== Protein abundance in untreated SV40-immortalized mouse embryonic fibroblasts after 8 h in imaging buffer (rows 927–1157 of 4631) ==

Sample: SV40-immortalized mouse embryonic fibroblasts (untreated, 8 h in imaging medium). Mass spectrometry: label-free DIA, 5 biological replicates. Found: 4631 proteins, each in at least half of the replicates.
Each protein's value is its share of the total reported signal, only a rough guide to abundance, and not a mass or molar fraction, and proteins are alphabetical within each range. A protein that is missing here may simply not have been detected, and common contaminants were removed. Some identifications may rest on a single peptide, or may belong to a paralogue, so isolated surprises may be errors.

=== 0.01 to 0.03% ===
- Acadl, Long-chain specific acyl-CoA dehydrogenase, mitochondrial [P51174]
- Acadvl, Very long-chain specific acyl-CoA dehydrogenase, mitochondrial [P50544]
- Acp1, Low molecular weight phosphotyrosine protein phosphatase [Q9D358]
- Actl6a, Actin-like protein 6A [Q9Z2N8]
- Actr1b, Beta-centractin [Q8R5C5]
- Adk, Adenosine kinase [P55264]
- Afdn, Afadin [Q9QZQ1]
- Ahcyl1, S-adenosylhomocysteine hydrolase-like protein 1 [Q80SW1]
- Aimp2, Aminoacyl tRNA synthase complex-interacting multifunctional protein 2 [Q8R010]
- Alcam, CD166 antigen [Q61490]
- Aldh7a1, Alpha-aminoadipic semialdehyde dehydrogenase [Q9DBF1]
- Ap1m1, AP-1 complex subunit mu-1 [P35585]
- Ap3b1, AP-3 complex subunit beta-1 [Q9Z1T1]
- Arf2, ADP-ribosylation factor 2 [Q8BSL7]
- Arid1a, AT-rich interactive domain-containing protein 1A [A2BH40]
- Arl6ip5, PRA1 family protein 3 [Q8R5J9]
- Arpc5, Actin-related protein 2/3 complex subunit 5 [Q9CPW4]
- Asah1, Acid ceramidase [Q9WV54]
- Atad3a, ATPase family AAA domain-containing protein 3A [Q925I1]
- Atp2b1, Plasma membrane calcium-transporting ATPase 1 [G5E829]
- Atp5f1d, ATP synthase F(1) complex subunit delta, mitochondrial [Q9D3D9]
- Atxn10, Ataxin-10 [P28658]
- Bcap31, B-cell receptor-associated protein 31 [Q61335]
- Birc6, Dual E2 ubiquitin-conjugating enzyme/E3 ubiquitin-protein ligase BIRC6 [O88738]
- Bsg, Basigin [P18572]
- Casp3, Caspase-3 [P70677]
- Cast, Calpastatin [P51125]
- Cat, Catalase [P24270]
- Ccar1, Cell division cycle and apoptosis regulator protein 1 [Q8CH18]
- Cep170, Centrosomal protein of 170 kDa [Q6A065]
- Cgas, Cyclic GMP-AMP synthase [Q8C6L5]
- Chmp4b, Charged multivesicular body protein 4b [Q9D8B3]
- Cip2a, Protein CIP2A [Q8BWY9]
- Clasp2, CLIP-associating protein 2 [Q8BRT1]
- Clta, Clathrin light chain A [O08585]
- Cmpk1, UMP-CMP kinase [Q9DBP5]
- Cndp2, Cytosolic non-specific dipeptidase [Q9D1A2]
- Cope, Coatomer subunit epsilon [O89079]
- Coro1b, Coronin-1B [Q9WUM3]
- Cpne1, Copine-1 [Q8C166]
- Cpne3, Copine-3 [Q8BT60]
- Cpsf1, Cleavage and polyadenylation specificity factor subunit 1 [Q9EPU4]
- Crkl, Crk-like protein [P47941]
- Csrp1, Cysteine and glycine-rich protein 1 [P97315]
- Cul3, Cullin-3 [Q9JLV5]
- Cul4b, Cullin-4B [A2A432]
- Cyb5a, Cytochrome b5 [P56395]
- Dhfr, Dihydrofolate reductase [P00375]
- Dhx30, ATP-dependent RNA helicase DHX30 [Q99PU8]
- Dnajc8, DnaJ homolog subfamily C member 8 [Q6NZB0]
- Dock7, Dedicator of cytokinesis protein 7 [Q8R1A4]
- Drg2, Developmentally-regulated GTP-binding protein 2 [Q9QXB9]
- Dynll1, Dynein light chain 1, cytoplasmic [P63168]
- Ece1, Endothelin-converting enzyme 1 [Q4PZA2]
- Eef1e1, Eukaryotic translation elongation factor 1 epsilon-1 [Q9D1M4]
- Eif1, Eukaryotic translation initiation factor 1 [P48024]
- Eif3j1/Eif3j2, Eukaryotic translation initiation factor 3 subunit J-A [Q3UGC7]
- Eif3m, Eukaryotic translation initiation factor 3 subunit M [Q99JX4]
- Elp1, Elongator complex protein 1 [Q7TT37]
- Emc1, ER membrane protein complex subunit 1 [Q8C7X2]
- Ergic1, Endoplasmic reticulum-Golgi intermediate compartment protein 1 [Q9DC16]
- Erp44, Endoplasmic reticulum resident protein 44 [Q9D1Q6]
- Ezr, Ezrin [P26040]
- Farsa, Phenylalanine--tRNA ligase alpha subunit [Q8C0C7]
- Fxr1, RNA-binding protein FXR1 [Q61584]
- Gaa, Lysosomal alpha-glucosidase [P70699]
- Galk1, Galactokinase [Q9R0N0]
- Gar1, H/ACA ribonucleoprotein complex subunit 1 [Q9CY66]
- Gcat, 2-amino-3-ketobutyrate coenzyme A ligase, mitochondrial [O88986]
- Gdi1, Rab GDP dissociation inhibitor alpha [P50396]
- Gfpt1, Glutamine--fructose-6-phosphate aminotransferase [isomerizing] 1 [P47856]
- Glo1, Lactoylglutathione lyase [Q9CPU0]
- Golim4, Golgi integral membrane protein 4 [Q8BXA1]
- Grpel1, GrpE protein homolog 1, mitochondrial [Q99LP6]
- Gsr, Glutathione reductase, mitochondrial [P47791]
- Gtf2i, General transcription factor II-I [Q9ESZ8]
- Gtpbp4, GTP-binding protein 4 [Q99ME9]
- H1-0, Histone H1.0 [P10922]
- Hadh, Hydroxyacyl-coenzyme A dehydrogenase, mitochondrial [Q61425]
- Hk2, Hexokinase-2 [O08528]
- Hkdc1, Hexokinase HKDC1 [Q91W97]
- Hmox2, Heme oxygenase 2 [O70252]
- Hnrnpll, Heterogeneous nuclear ribonucleoprotein L-like [Q921F4]
- Igf2bp1, Insulin-like growth factor 2 mRNA-binding protein 1 [O88477]
- Ilk, Scaffold protein ILK [O55222]
- Impa1, Inositol monophosphatase 1 [O55023]
- Itga5, Integrin alpha-5 [P11688]
- Itgav, Integrin alpha-V [P43406]
- Kif11, Kinesin-like protein KIF11 [Q6P9P6]
- Kif4, Chromosome-associated kinesin KIF4 [P33174]
- Kpna3, Importin subunit alpha-4 [O35344]
- Lamc1, Laminin subunit gamma-1 [P02468]
- Larp1, La-related protein 1 [Q6ZQ58]
- Larp7, La-related protein 7 [Q05CL8]
- Lman2, Vesicular integral-membrane protein VIP36 [Q9DBH5]
- Luc7l2, Putative RNA-binding protein Luc7-like 2 [Q7TNC4]
- Lyar, Cell growth-regulating nucleolar protein [Q08288]
- Magoh, Protein mago nashi homolog [P61327]
- Man2a1, Alpha-mannosidase 2 [P27046]
- Mat2a, S-adenosylmethionine synthase isoform type-2 [Q3THS6]
- Msh2, DNA mismatch repair protein Msh2 [P43247]
- Msh6, DNA mismatch repair protein Msh6 [P54276]
- Mtch2, Mitochondrial carrier homolog 2 [Q791V5]
- Mthfd2, Bifunctional methylenetetrahydrofolate dehydrogenase/cyclohydrolase, mitochondrial [P18155]
- Myg1, MYG1 exonuclease [Q9JK81]
- Nae1, NEDD8-activating enzyme E1 regulatory subunit [Q8VBW6]
- Ncaph, Condensin complex subunit 2 [Q8C156]
- Ncbp1, Nuclear cap-binding protein subunit 1 [Q3UYV9]
- Ndufa13, NADH dehydrogenase [ubiquinone] 1 alpha subcomplex subunit 13 [Q9ERS2]
- Ndufb10, NADH dehydrogenase [ubiquinone] 1 beta subcomplex subunit 10 [Q9DCS9]
- Ndufs2, NADH dehydrogenase [ubiquinone] iron-sulfur protein 2, mitochondrial [Q91WD5]
- Ndufs3, NADH dehydrogenase [ubiquinone] iron-sulfur protein 3, mitochondrial [Q9DCT2]
- Nme3, Nucleoside diphosphate kinase 3 [Q9WV85]
- Nrdc, Nardilysin [Q8BHG1]
- Nsdhl, Sterol-4-alpha-carboxylate 3-dehydrogenase, decarboxylating [Q9R1J0]
- Nucb1, Nucleobindin-1 [Q02819]
- Nudt21, Cleavage and polyadenylation specificity factor subunit 5 [Q9CQF3]
- Nup107, Nuclear pore complex protein Nup107 [Q8BH74]
- Nup214, Nuclear pore complex protein Nup214 [Q80U93]
- Nutf2, Nuclear transport factor 2 [P61971]
- Oxsr1, Serine/threonine-protein kinase OSR1 [Q6P9R2]
- Pacsin2, Protein kinase C and casein kinase substrate in neurons protein 2 [Q9WVE8]
- Pafah1b2, Platelet-activating factor acetylhydrolase IB subunit alpha2 [Q61206]
- Papss1, Bifunctional 3'-phosphoadenosine 5'-phosphosulfate synthase 1 [Q60967]
- Pc, Pyruvate carboxylase, mitochondrial [Q05920]
- Pcmt1, Protein-L-isoaspartate(D-aspartate) O-methyltransferase [P23506]
- Pdxdc1, Pyridoxal-dependent decarboxylase domain-containing protein 1 [Q99K01]
- Pfdn2, Prefoldin subunit 2 [O70591]
- Pgls, 6-phosphogluconolactonase [Q9CQ60]
- Pih1d1, PIH1 domain-containing protein 1 [Q9CQJ2]
- Pin1, Peptidyl-prolyl cis-trans isomerase NIMA-interacting 1 [Q9QUR7]
- Pitpnb, Phosphatidylinositol transfer protein beta isoform [P53811]
- Pla2g4a, Cytosolic phospholipase A2 [P47713]
- Plaa, Phospholipase A-2-activating protein [P27612]
- Plin3, Perilipin-3 [Q9DBG5]
- Pnn, Pinin [O35691]
- Pola1, DNA polymerase alpha catalytic subunit [P33609]
- Ppm1g, Protein phosphatase 1G [Q61074]
- Prpf3, U4/U6 small nuclear ribonucleoprotein Prp3 [Q922U1]
- Prpf40a, Pre-mRNA-processing factor 40 homolog A [Q9R1C7]
- Prps1, Ribose-phosphate pyrophosphokinase 1 [Q9D7G0]
- Psmb3, Proteasome subunit beta type-3 [Q9R1P1]
- Psmd4, 26S proteasome non-ATPase regulatory subunit 4 [O35226]
- Psmd8, 26S proteasome non-ATPase regulatory subunit 8 [Q9CX56]
- Psme1, Proteasome activator complex subunit 1 [P97371]
- Ptpn11, Tyrosine-protein phosphatase non-receptor type 11 [P35235]
- Ptpn23, Tyrosine-protein phosphatase non-receptor type 23 [Q6PB44]
- Pygb, Glycogen phosphorylase, brain form [Q8CI94]
- Rab1b, Ras-related protein Rab-1B [Q9D1G1]
- Rab6a, Ras-related protein Rab-6A [P35279]
- Ranbp3, Ran-binding protein 3 [Q9CT10]
- Rbbp4, Histone-binding protein RBBP4 [Q60972]
- Rcn2, Reticulocalbin-2 [Q8BP92]
- Rcn3, Reticulocalbin-3 [Q8BH97]
- Rpf1, Ribosome production factor 1 [Q7TND5]
- Rpl39, Large ribosomal subunit protein eL39 [P62892]
- Rps6ka3, Ribosomal protein S6 kinase alpha-3 [P18654]
- Rrs1, Ribosome biogenesis regulatory protein homolog [Q9CYH6]
- Samhd1, Deoxynucleoside triphosphate triphosphohydrolase SAMHD1 [Q60710]
- Sap18, Histone deacetylase complex subunit SAP18 [O55128]
- Sdhb, Succinate dehydrogenase [ubiquinone] iron-sulfur subunit, mitochondrial [Q9CQA3]
- Sec22b, Vesicle-trafficking protein SEC22b [O08547]
- Sec23b, Protein transport protein Sec23B [Q9D662]
- Sec61a1, Protein transport protein Sec61 subunit alpha isoform 1 [P61620]
- Sec61a2, Protein transport protein Sec61 subunit alpha isoform 2 [Q9JLR1]
- Sfxn1, Sideroflexin-1 [Q99JR1]
- Sgta, Small glutamine-rich tetratricopeptide repeat-containing protein alpha [Q8BJU0]
- Sh3bgrl, Adapter Sh3bgrl [Q9JJU8]
- Sh3gl1, Endophilin-A2 [Q62419]
- Shmt1, Serine hydroxymethyltransferase, cytosolic [P50431]
- Slc25a12, Electrogenic aspartate/glutamate antiporter SLC25A12, mitochondrial [Q8BH59]
- Slk, STE20-like serine/threonine-protein kinase [O54988]
- Smarca4, SWI/SNF-related matrix-associated actin-dependent regulator of chromatin subfamily A member 4 [Q3TKT4]
- Smarcc2, SWI/SNF complex subunit SMARCC2 [Q6PDG5]
- Smchd1, Structural maintenance of chromosomes flexible hinge domain-containing protein 1 [Q6P5D8]
- Snrnp40, U5 small nuclear ribonucleoprotein 40 kDa protein [Q6PE01]
- Snrpa, U1 small nuclear ribonucleoprotein A [Q62189]
- Snrpd1, Small nuclear ribonucleoprotein Sm D1 [P62315]
- Snrpf, Small nuclear ribonucleoprotein F [P62307]
- Snw1, SNW domain-containing protein 1 [Q9CSN1]
- Snx1, Sorting nexin-1 [Q9WV80]
- Snx12, Sorting nexin-12 [O70493]
- Snx2, Sorting nexin-2 [Q9CWK8]
- Snx3, Sorting nexin-3 [O70492]
- Sod2, Superoxide dismutase [Mn], mitochondrial [P09671]
- Son, Protein SON [Q9QX47]
- Sri, Sorcin [Q6P069]
- Srp54, Signal recognition particle subunit SRP54 [P14576]
- Srprb, Signal recognition particle receptor subunit beta [P47758]
- Srsf5, Serine/arginine-rich splicing factor 5 [O35326]
- Sumo3, Small ubiquitin-related modifier 3 [Q9Z172]
- Supt5h, Transcription elongation factor SPT5 [O55201]
- Surf4, Surfeit locus protein 4 [Q64310]
- Tbc1d15, TBC1 domain family member 15 [Q9CXF4]
- Tbl3, Transducin beta-like protein 3 [Q8C4J7]
- Tcerg1, Transcription elongation regulator 1 [Q8CGF7]
- Tcof1, Treacle protein [O08784]
- Tecr, Very-long-chain enoyl-CoA reductase [Q9CY27]
- Tmed9, Transmembrane emp24 domain-containing protein 9 [Q99KF1]
- Tmx3, Protein disulfide-isomerase TMX3 [Q8BXZ1]
- Tollip, Toll-interacting protein [Q9QZ06]
- Tpd52l2, Tumor protein D54 [Q9CYZ2]
- Tsn, Translin [Q62348]
- U2af1, Splicing factor U2AF 35 kDa subunit [Q9D883]
- U2surp, U2 snRNP-associated SURP motif-containing protein [Q6NV83]
- Uba6, Ubiquitin-like modifier-activating enzyme 6 [Q8C7R4]
- Ubqln2, Ubiquilin-2 [Q9QZM0]
- Uchl3, Ubiquitin carboxyl-terminal hydrolase isozyme L3 [Q9JKB1]
- Usp7, Ubiquitin carboxyl-terminal hydrolase 7 [Q6A4J8]
- Vapb, Vesicle-associated membrane protein-associated protein B [Q9QY76]
- Vrk1, Serine/threonine-protein kinase VRK1 [Q80X41]
- Wars1, Tryptophan--tRNA ligase, cytoplasmic [P32921]
- Wdr12, Ribosome biogenesis protein WDR12 [Q9JJA4]
- Wdr43, WD repeat-containing protein 43 [Q6ZQL4]
- Xrn2, 5'-3' exoribonuclease 2 [Q9DBR1]

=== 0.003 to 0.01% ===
- Blmh, Bleomycin hydrolase [Q8R016]
- Ccdc124, Coiled-coil domain-containing protein 124 [Q9D8X2]
- Cpsf6, Cleavage and polyadenylation specificity factor subunit 6 [Q6NVF9]
- Cstf2, Cleavage stimulation factor subunit 2 [Q8BIQ5]
- Eea1, Early endosome antigen 1 [Q8BL66]
- Ehd2, EH domain-containing protein 2 [Q8BH64]
- Fen1, Flap endonuclease 1 [P39749]
- Klhdc4, Kelch domain-containing protein 4 [Q921I2]
- Mov10, Putative helicase MOV-10 [P23249]
- Naa25, N-alpha-acetyltransferase 25, NatB auxiliary subunit [Q8BWZ3]
- Ndufa9, NADH dehydrogenase [ubiquinone] 1 alpha subcomplex subunit 9, mitochondrial [Q9DC69]
- Nxf1, Nuclear RNA export factor 1 [Q99JX7]
- Pdlim7, PDZ and LIM domain protein 7 [Q3TJD7]
- Pgp, Glycerol-3-phosphate phosphatase [Q8CHP8]
- Plod1, Procollagen-lysine,2-oxoglutarate 5-dioxygenase 1 [Q9R0E2]
- Sub1, Activated RNA polymerase II transcriptional coactivator p15 [P11031]